PCDHGB4 (Protocadherin gamma-B4) in Homo sapiens [Q9UN71]

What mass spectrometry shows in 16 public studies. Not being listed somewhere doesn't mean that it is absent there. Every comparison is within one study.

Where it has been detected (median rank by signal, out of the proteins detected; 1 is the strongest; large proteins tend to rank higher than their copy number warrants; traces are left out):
iPSC-derived neural stem cells	#96 of 1500 (1 study)
iPSC-derived neural stem cells (Homo sapiens with Zika virus)	#130 of 1500 (1 study)
iPSC-derived neural stem cells (Homo sapiens with Dengue virus)	#170 of 1500 (1 study)
ARPE-19 cells	#3400 of 8300 (1 study)
DKFZ-BT40 cells	#3700 of 5600 (1 study)
DKFZ-BT66 cells	#3800 of 5700 (1 study)
IMR-90 cells	#4700 of 8500 (1 study)
iPSC-derived neural cells	#4800 of 8300 (1 study)
choroid plexus organoids	#4400 of 6300 (1 study)
induced neurons	#5000 of 7600 (1 study)
iPSC-derived dopaminergic neurons	#5700 of 8800 (1 study)
HT-1080 cells	#5800 of 8900 (1 study)

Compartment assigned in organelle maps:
golgi apparatus (UniProt gives cell membrane)	SGBS adipocytes
plasma membrane	iNeurons

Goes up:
PHD2 and GSTP1 double knockout vs control, in human HT29 colorectal cancer cells: 3.6x (n=3)
day 4 vs day 0 of neuronal differentiation, in H9 human embryonic stem cells differentiating into induced neurons by NGN2 induction: 1.7x (n=2)
day 6 vs day 0 of neuronal differentiation, in H9 human embryonic stem cells differentiating into induced neurons by NGN2 induction: 2x (n=2)
day 8 vs day 0 of neuronal differentiation, in H9 human embryonic stem cells differentiating into induced neurons by NGN2 induction: 2.4x (n=2)
day 10 vs day 0 of neuronal differentiation, in H9 human embryonic stem cells differentiating into induced neurons by NGN2 induction: 3.5x (n=2)
day 12 vs day 0 of neuronal differentiation, in H9 human embryonic stem cells differentiating into induced neurons by NGN2 induction: 3.6x (n=2)
passage 0 vs day 17 of differentiation, in human induced pluripotent stem cells differentiated into keratinocytes in culture: 1.7x (n=5)

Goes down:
vaccinia virus 12 h vs 18 h mock, in human HFFF-TERT fibroblasts: 1.7x (n=3)
vaccinia virus 18 h vs 18 h mock, in human HFFF-TERT fibroblasts: 2x (n=3)
vaccinia virus infection (18 h) vs mock, in human HFFF-TERT fibroblasts, cell-surface glycoprotein enrichment: 2.7x (n=2)